# Proteome of Bacillus cereus ATCC 14579 grown aerobically in LB [1-384 of 1536]

Bacillus cereus ATCC 14579 is the type strain of a spore-forming, motile soil bacterium that can also cause food poisoning. Cultures were grown aerobically in LB, and whole cells were digested with trypsin and analysed by LC-MS/MS. The samples were part of a survey of protein methylation across many bacterial species.

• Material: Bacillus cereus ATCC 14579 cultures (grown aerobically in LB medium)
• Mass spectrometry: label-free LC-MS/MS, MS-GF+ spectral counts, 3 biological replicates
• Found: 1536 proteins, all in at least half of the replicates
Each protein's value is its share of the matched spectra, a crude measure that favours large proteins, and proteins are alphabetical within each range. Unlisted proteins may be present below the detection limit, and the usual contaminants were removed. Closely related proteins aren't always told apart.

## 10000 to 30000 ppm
• arcA – Arginine deiminase
• NP_830328.1 – formate acetyltransferase
• NP_831434.1 – flagellin
• tuf – Elongation factor Tu

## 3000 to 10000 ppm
• arcB – Ornithine carbamoyltransferase, catabolic
• atpD – ATP synthase subunit beta
• dnaK – Chaperone protein DnaK
• eno – Enolase
• fhs – Formate--tetrahydrofolate ligase
• fusA – Elongation factor G
• gcvPB – Probable glycine dehydrogenase (decarboxylating) subunit 2
• glmS – Glutamine--fructose-6-phosphate aminotransferase [isomerizing]
• groEL – Chaperonin GroEL
• iolA – Malonate-semialdehyde dehydrogenase
• ldh – Leucine dehydrogenase
• NP_829917.1 – inosine 5'-monophosphate dehydrogenase
• NP_829983.1 – negative regulator of genetic competence clpC/mecB
• NP_830216.1 – alkyl hydroperoxide reductase
• NP_830248.1 – carbamate kinase
• NP_830409.1 – alanine dehydrogenase
• NP_831277.1 – 30S ribosomal protein S1
• NP_831289.1 – DNA-binding protein HU
• NP_831435.1 – flagellin
• NP_831779.1 – ferritin-like iron-binding protein
• NP_831985.1 – alcohol dehydrogenase
• NP_832049.1 – 2-methylcitrate dehydratase
• NP_833272.1 – cold shock protein
• NP_833288.1 – aldehyde dehydrogenase
• NP_833318.1 – oligopeptide-binding protein oppA
• NP_833346.1 – aconitate hydratase
• NP_833410.1 – transketolase
• NP_833554.1 – succinyl-CoA synthetase subunit alpha
• NP_833666.1 – pyruvate carboxylase
• NP_833689.1 – dihydrolipoamide dehydrogenase
• NP_833690.1 – branched-chain alpha-keto acid dehydrogenase subunit E2
• NP_833691.1 – pyruvate dehydrogenase E1 component beta subunit
• NP_833692.1 – pyruvate dehydrogenase E1 component alpha subunit
• NP_833803.1 – pyrimidine-nucleoside phosphorylase
• NP_833872.1 – branched-chain alpha-keto acid dehydrogenase subunit E2
• NP_833873.1 – 2-oxoisovalerate dehydrogenase subunit beta
• NP_833875.1 – dihydrolipoamide dehydrogenase
• NP_834231.1 – electron transfer flavoprotein subunit beta
• NP_834289.1 – glyceraldehyde-3-phosphate dehydrogenase
• NP_834299.1 – isocitrate dehydrogenase
• NP_834300.1 – citrate synthase
• NP_834305.1 – pyruvate kinase
• NP_834329.1 – alanine dehydrogenase
• NP_834673.1 – acyl-CoA dehydrogenase
• NP_834675.1 – enoyl-CoA hydratase
• NP_834805.1 – glyceraldehyde-3-phosphate dehydrogenase
• odhA – 2-oxoglutarate dehydrogenase E1 component
• rocA – 1-pyrroline-5-carboxylate dehydrogenase
• rplB – Large ribosomal subunit protein uL2
• rplL – Large ribosomal subunit protein bL12
• rpoB – DNA-directed RNA polymerase subunit beta
• rpoC – DNA-directed RNA polymerase subunit beta'
• sucC – Succinate--CoA ligase [ADP-forming] subunit beta
• tig – Trigger factor
• tsf – Elongation factor Ts
• valS – Valine--tRNA ligase

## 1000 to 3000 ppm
• ackA – Acetate kinase
• alaS – Alanine--tRNA ligase
• argF – Ornithine carbamoyltransferase
• argG – Argininosuccinate synthase
• argH – Argininosuccinate lyase
• argS – Arginine--tRNA ligase
• asnS – Asparagine--tRNA ligase
• aspS – Aspartate--tRNA(Asp/Asn) ligase
• BC_0621 – Putative pyridoxal phosphate-dependent acyltransferase
• BC_0880 – UPF0342 protein BC_0880
• BC_1225 – Putative phosphoesterase BC_1225
• buk – Probable butyrate kinase
• carB – Carbamoyl phosphate synthase large chain
• clpX – ATP-dependent Clp protease ATP-binding subunit ClpX
• codY – Global transcriptional regulator CodY
• cshA – DEAD-box ATP-dependent RNA helicase CshA
• cspD – Cold shock-like protein CspD
• deoB – Phosphopentomutase
• fabI – Enoyl-[acyl-carrier-protein] reductase [NADH] FabI
• folD – Bifunctional protein FolD
• gatA – Glutamyl-tRNA(Gln) amidotransferase subunit A
• gatB – Aspartyl/glutamyl-tRNA(Asn/Gln) amidotransferase subunit B
• gcvPA – Probable glycine dehydrogenase (decarboxylating) subunit 1
• gcvT – Aminomethyltransferase
• glmM – Phosphoglucosamine mutase
• glpK – Glycerol kinase
• gltX – Glutamate--tRNA ligase
• glyA – Serine hydroxymethyltransferase
• gpmI – 2,3-bisphosphoglycerate-independent phosphoglycerate mutase
• gpsA – Glycerol-3-phosphate dehydrogenase [NAD(P)+]
• guaA – GMP synthase [glutamine-hydrolyzing]
• hemL2 – Glutamate-1-semialdehyde 2,1-aminomutase 2
• hmp – Flavohemoprotein
• hslU – ATP-dependent protease ATPase subunit HslU
• hutI – Imidazolonepropionase
• hutU – Urocanate hydratase
• ileS1 – Isoleucine--tRNA ligase 1
• infB – Translation initiation factor IF-2
• ldh2 – L-lactate dehydrogenase 2
• leuS – Leucine--tRNA ligase
• lysS – Lysine--tRNA ligase
• mdh – Malate dehydrogenase
• metE – 5-methyltetrahydropteroyltriglutamate--homocysteine methyltransferase
• metG1 – Methionine--tRNA ligase 1
• metK – S-adenosylmethionine synthase
• mqo – Probable malate:quinone oxidoreductase
• murC – UDP-N-acetylmuramate--L-alanine ligase
• ndk – Nucleoside diphosphate kinase
• NP_829914.1 – DNA gyrase subunit B
• NP_829915.1 – DNA gyrase subunit A
• NP_829970.1 – cysteine synthase
• NP_829999.2 – 50S ribosomal protein L1
• NP_830120.1 – 4-hydroxyphenylpyruvate dioxygenase
• NP_830215.1 – alkyl hydroperoxide reductase
• NP_830296.1 – TPR repeat-containing protein
• NP_830305.1 – fumarate hydratase
• NP_830329.1 – pyruvate formate-lyase activating enzyme
• NP_830375.1 – flottilin
• NP_830406.1 – formate dehydrogenase alpha chain
• NP_830448.1 – trehalose-6-phosphate hydrolase
• NP_830481.1 – (R,R)-butanediol dehydrogenase
• NP_830595.1 – hypothetical protein BC0805
• NP_830941.1 – catalase
• NP_830960.1 – 3-oxoacyl-ACP synthase
• NP_830967.1 – oligopeptide transport ATP-binding protein oppD
• NP_830968.1 – oligopeptide transport ATP-binding protein oppF
• NP_830970.1 – oligopeptide-binding protein oppA
• NP_830978.1 – oligoendopeptidase F
• NP_831035.1 – dihydrolipoamide succinyltransferase
• NP_831099.1 – acetoacetyl-CoA reductase
• NP_831119.1 – oligoendopeptidase F
• NP_831120.1 – hypothetical protein BC1339
• NP_831270.1 – NAD-specific glutamate dehydrogenase
• NP_831324.1 – aspartate aminotransferase
• NP_831428.1 – flagellar hook protein FlgE
• NP_831436.1 – flagellin
• NP_831601.1 – Xaa-Pro aminopeptidase
• NP_831722.1 – nitroreductase family protein
• NP_831814.1 – CBS domain-containing protein
• NP_831884.1 – respiratory nitrate reductase alpha chain
• NP_831902.1 – nitrite reductase
• NP_831955.1 – penicillin-binding protein
• NP_831969.1 – asparagine synthetase
• NP_832014.1 – lysine 2,3-aminomutase
• NP_832048.1 – citrate synthase 3
• NP_832050.1 – methylisocitrate lyase
• NP_832051.1 – acyl-CoA dehydrogenase
• NP_832052.1 – 3-hydroxyisobutyrate dehydrogenase
• NP_832201.1 – aminoacyl-histidine dipeptidase
• NP_832243.1 – acetyl-CoA carboxylase biotin carboxylase subunit
• NP_832247.1 – propionyl-CoA carboxylase subunit beta
• NP_832248.1 – acetyl-coenzyme A synthetase
• NP_832681.1 – ABC transporter ATP-binding protein
• NP_833453.1 – DNA-binding protein HU
• NP_833497.1 – pyruvate synthase alpha chain
• NP_833513.1 – hypothetical protein BC3791
• NP_833518.1 – Zn-dependent hydrolase
• NP_833519.1 – dihydrodipicolinate synthase
• NP_833521.1 – aspartate-semialdehyde dehydrogenase
• NP_833575.1 – kinase related to hydroxyacetone kinase
• NP_833626.1 – cell division protein FtsZ
• NP_833675.1 – GTP-binding protein TypA
• NP_833696.1 – Zn-dependent hydrolase
• NP_833741.1 – acetyl-CoA acetyltransferase
• NP_833766.1 – phosphoenolpyruvate-protein phosphotransferase
• NP_833767.1 – phosphocarrier protein HPr
• NP_833779.1 – peptidyl-prolyl cis-trans isomerase
• NP_833855.1 – Mg(2+) transport ATPase, P-type
• NP_833858.1 – peptidase T
• NP_833865.1 – arginine-binding protein
• NP_833874.1 – 2-oxoisovalerate dehydrogenase subunit alpha
• NP_833878.1 – phosphate butyryltransferase
• NP_833898.1 – acetyl-CoA carboxylase biotin carboxyl carrier protein subunit
• NP_833912.1 – Xaa-Pro dipeptidase
• NP_834001.1 – RNA polymerase sigma factor RpoD
• NP_834077.1 – bifunctional acetaldehyde-CoA/alcohol dehydrogenase
• NP_834189.1 – ATP-dependent protease La
• NP_834195.1 – hypothetical protein BC4483
• NP_834226.1 – succinate dehydrogenase flavoprotein subunit
• NP_834230.1 – thioredoxin
• NP_834232.1 – enoyl-CoA hydratase
• NP_834277.1 – deblocking aminopeptidase
• NP_834282.1 – threonyl-tRNA synthetase
• NP_834293.1 – DNA polymerase I
• NP_834310.1 – NAD-dependent malic enzyme
• NP_834320.1 – Xaa-Pro dipeptidase
• NP_834331.1 – universal stress protein
• NP_834345.1 – thiol peroxidase
• NP_834365.1 – acetyl-CoA synthetase
• NP_834378.1 – catabolite control protein A
• NP_834384.1 – aminopeptidase
• NP_834399.1 – deblocking aminopeptidase
• NP_834406.1 – dipeptidase PepV
• NP_834552.1 – naphthoate synthase
• NP_834650.1 – ABC transporter-associated protein
• NP_834653.1 – ABC transporter-associated protein
• NP_834654.1 – ABC transporter ATP-binding protein
• NP_834674.1 – acetyl-CoA acetyltransferase
• NP_834677.1 – Prolyne dehydrogenase
• NP_834714.1 – ferritin-like iron-binding protein
• NP_834728.1 – hypothetical protein BC5060
• NP_834729.1 – NADH dehydrogenase
• NP_834788.1 – hypothetical protein BC5120
• NP_834790.1 – hypothetical protein BC5122
• NP_834792.1 – hypothetical protein BC5124
• NP_834797.1 – exoribonuclease II
• NP_834854.1 – 40S ribosomal protein S30
• NP_834865.1 – UDP-N-acetylglucosamine 2-epimerase
• NP_834970.2 – ATP synthase F0F1 subunit alpha
• NP_834995.1 – fructose 1,6-bisphosphatase II
• NP_834997.1 – fructose-bisphosphate aldolase
• NP_835003.1 – acyl-CoA dehydrogenase
• NP_835004.1 – acyl-CoA dehydrogenase
• NP_835005.1 – 3-hydroxybutyryl-CoA dehydrogenase
• NP_835006.1 – acetyl-CoA acetyltransferase
• NP_835048.1 – phosphotransacetylase
• pckA – Phosphoenolpyruvate carboxykinase (ATP)
• pdxS – Pyridoxal 5'-phosphate synthase subunit PdxS
• pepA – Probable cytosol aminopeptidase
• pfkA – ATP-dependent 6-phosphofructokinase
• pgi – Glucose-6-phosphate isomerase
• pheT – Phenylalanine--tRNA ligase beta subunit
• pnp – Polyribonucleotide nucleotidyltransferase
• ppaC – Probable manganese-dependent inorganic pyrophosphatase
• prfA – Peptide chain release factor 1
• proS1 – Proline--tRNA ligase 1
• prs – Ribose-phosphate pyrophosphokinase
• purA – Adenylosuccinate synthetase
• pyrC – Dihydroorotase
• pyrG – CTP synthase
• rocD – Ornithine aminotransferase
• rplC – Large ribosomal subunit protein uL3
• rplD – Large ribosomal subunit protein uL4
• rplE – Large ribosomal subunit protein uL5
• rplF – Large ribosomal subunit protein uL6
• rplJ – Large ribosomal subunit protein uL10
• rplM – Large ribosomal subunit protein uL13
• rplP – Large ribosomal subunit protein uL16
• rplV – Large ribosomal subunit protein uL22
• rpoA – DNA-directed RNA polymerase subunit alpha
• rpsB – Small ribosomal subunit protein uS2
• rpsC – Small ribosomal subunit protein uS3
• rpsD – Small ribosomal subunit protein uS4
• rpsE – Small ribosomal subunit protein uS5
• rpsF – Small ribosomal subunit protein bS6
• rpsG – Small ribosomal subunit protein uS7
• rpsH – Small ribosomal subunit protein uS8
• rpsK – Small ribosomal subunit protein uS11
• rpsL – Small ribosomal subunit protein uS12
• rpsS – Small ribosomal subunit protein uS19
• secA – Protein translocase subunit SecA
• serS – Serine--tRNA ligase
• sodA2 – Superoxide dismutase [Mn] 2
• tal1 – Probable transaldolase 1
• upp – Uracil phosphoribosyltransferase
• WP_000213634.1 – NADP-dependent glyceraldehyde-3-phosphate dehydrogenase
• WP_000723125.1 – L-threonine 3-dehydrogenase
• WP_000772418.1 – peptidase M16
• WP_001104219.1 – phosphoglucomutase
• WP_001215839.1 – ribonucleotide-diphosphate reductase subunit alpha

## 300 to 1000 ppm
• adk – Adenylate kinase
• argD – Acetylornithine aminotransferase
• aroA – 3-phosphoshikimate 1-carboxyvinyltransferase
• asnA – Aspartate--ammonia ligase
• atpG – ATP synthase gamma chain
• BC_0025 – Nucleoid-associated protein BC_0025
• BC_3635 – UPF0337 protein BC_3635
• BC_4926 – Ferredoxin--NADP reductase
• BC_5156 – Nucleotide-binding protein BC_5156
• carA – Carbamoyl phosphate synthase small chain
• chdC – Coproheme decarboxylase
• cinA – Putative competence-damage inducible protein
• clpB – Chaperone protein ClpB
• clpP2 – ATP-dependent Clp protease proteolytic subunit 2
• crr – PTS system glucose-specific EIIA component
• cshC – DEAD-box ATP-dependent RNA helicase CshC
• cysS – Cysteine--tRNA ligase
• dapB – 4-hydroxy-tetrahydrodipicolinate reductase
• dapH – 2,3,4,5-tetrahydropyridine-2,6-dicarboxylate N-acetyltransferase
• deoD – Purine nucleoside phosphorylase DeoD-type
• der – GTPase Der
• dltA – D-alanine--D-alanyl carrier protein ligase
• drdI – 5-deoxyribose 1-phosphate isomerase
• fabH1 – Beta-ketoacyl-[acyl-carrier-protein] synthase III 1
• fmt – Methionyl-tRNA formyltransferase
• frr – Ribosome-recycling factor
• gcvH – Glycine cleavage system H protein
• greA – Transcription elongation factor GreA
• grpE – Protein GrpE
• hemL1 – Glutamate-1-semialdehyde 2,1-aminomutase 1
• hisS-2 – Histidine--tRNA ligase 2
• ligA – DNA ligase
• lipA – Lipoyl synthase
• lutB – Lactate utilization protein B
• lutC – Lactate utilization protein C
• mnmG – tRNA uridine 5-carboxymethylaminomethyl modification enzyme MnmG
• murD – UDP-N-acetylmuramoylalanine--D-glutamate ligase
• murE – UDP-N-acetylmuramoyl-L-alanyl-D-glutamate--2,6-diaminopimelate ligase
• nadK2 – NAD kinase 2
• NP_829966.1 – hypoxanthine-guanine phosphoribosyltransferase
• NP_829967.1 – cell division protein ftsH
• NP_830126.1 – UDP-N-acetylmuramoylalanyl-D-glutamyl-2,6-diaminopimelate--D-alanyl-D- alanyl ligase
• NP_830164.1 – adenylosuccinate lyase
• NP_830199.1 – aminopeptidase
• NP_830282.1 – tellurium resistance protein terD
• NP_830286.1 – tellurite resistance protein
• NP_830290.1 – hypothetical protein BC0451
• NP_830835.1 – bis(5'-nucleosyl)-tetraphosphatase (asymmetrical)
• NP_830874.1 – long-chain-fatty-acid--CoA ligase
• NP_831010.1 – acetyl esterase
• NP_831095.1 – PhaP protein
• NP_831195.1 – glycerate dehydrogenase
• NP_831354.1 – thiosulfate sulfurtransferase
• NP_831381.1 – cold shock protein
• NP_831388.1 – aminotransferase
• NP_831406.1 – chemotaxis protein CheA
• NP_831431.1 – chemotaxis protein CheV
• NP_831516.1 – malate dehydrogenase
• NP_831583.1 – non-hemolytic enterotoxin lytic component L1
• NP_831728.1 – 3-ketoacyl-ACP reductase
• NP_831786.1 – IolS protein
• NP_831825.1 – stomatin like protein
• NP_832059.1 – exonuclease SbcC
• NP_832151.1 – tellurite resistance protein
• NP_832246.1 – enoyl-CoA hydratase
• NP_832724.1 – M20 family peptidase
• NP_832766.1 – hypothetical protein BC3020
• NP_833051.1 – 3-oxoadipate enol-lactonase
• NP_833316.1 – oligopeptide-binding protein oppA
• NP_833331.1 – succinyl-CoA synthetase, alpha subunit-related enzyme
• NP_833332.1 – protease HhoA
• NP_833496.1 – 2-oxoglutarate ferredoxin oxidoreductase subunit beta
• NP_833520.1 – aspartate kinase
• NP_833536.1 – transcription elongation factor NusA
• NP_833593.1 – fibronectin-binding protein
• NP_833616.1 – cell division protein DivIVA
• NP_833773.1 – N-acetylglucosamine-6-phosphate deacetylase
• NP_833804.1 – purine nucleoside phosphorylase
• NP_833851.1 – L-serine dehydratase
• NP_833896.1 – hypothetical protein BC4182
• NP_833970.1 – ArsR family transcriptional regulator
• NP_833974.1 – glucokinase
• NP_834158.1 – rod shape-determining protein MreB
• NP_834181.1 – delta-aminolevulinic acid dehydratase
• NP_834259.1 – hypothetical protein BC4553
• NP_834503.1 – phage shock protein A
• NP_834590.1 – UTP-glucose-1-phosphate uridylyltransferase
• NP_834652.1 – cysteine desulfhydrase
• NP_834725.1 – 2,5-diketo-D-gluconic acid reductase
• NP_834752.1 – lanthionine biosynthesis protein
• NP_834823.1 – thioredoxin reductase
• NP_834831.1 – excinuclease ABC subunit A
• NP_834936.1 – UDP-bacillosamine synthetase
• NP_835067.1 – O-acetylhomoserine aminocarboxypropyltransferase
• NP_835130.1 – GTP-dependent nucleic acid-binding protein EngD
• recA – Protein RecA
• rex – Redox-sensing transcriptional repressor Rex
• rplK2 – Large ribosomal subunit protein uL11B/uL11C
• rplN – Large ribosomal subunit protein uL14
• rplO – Large ribosomal subunit protein uL15
• rplS – Large ribosomal subunit protein bL19
• rplT – Large ribosomal subunit protein bL20
• rplU – Large ribosomal subunit protein bL21
• rplW – Large ribosomal subunit protein uL23
• rplX – Large ribosomal subunit protein uL24
• rpmD – Large ribosomal subunit protein uL30
• rpsI – Small ribosomal subunit protein uS9
• rpsJ – Small ribosomal subunit protein uS10
• rpsM – Small ribosomal subunit protein uS13
• rpsT – Small ribosomal subunit protein bS20
• sodA1 – Superoxide dismutase [Mn] 1
• spoVG – Putative septation protein SpoVG
• ssb – Single-stranded DNA-binding protein
• trmFO – Methylenetetrahydrofolate--tRNA-(uracil-5-)-methyltransferase TrmFO
• tyrS1 – Tyrosine--tRNA ligase 1
• tyrS2 – Tyrosine--tRNA ligase 2
• WP_000215086.1 – carboxypeptidase M32
• WP_000256628.1 – ATP-binding protein
• WP_000276249.1 – hypothetical protein
• WP_000473177.1 – PTS glucose transporter subunit IIABC
• WP_001179093.1 – NADH-dependent alcohol dehydrogenase
• WP_001201908.1 – cystathionine gamma-synthase
• WP_011110395.1 – type I restriction-modification system subunit M
• yhaM – 3'-5' exoribonuclease YhaM

Formate acetyltransferase (pyruvate formate-lyase) tops the list. Arginine deiminase pathway enzymes (arginine deiminase, catabolic ornithine carbamoyltransferase and carbamate kinase) are also abundant. These enzymes are usually induced under low oxygen, which suggests that dense LB cultures became oxygen-limited. Two flagellins and enzymes for breaking down branched-chain amino acids are prominent too, fitting a motile cell growing on peptides.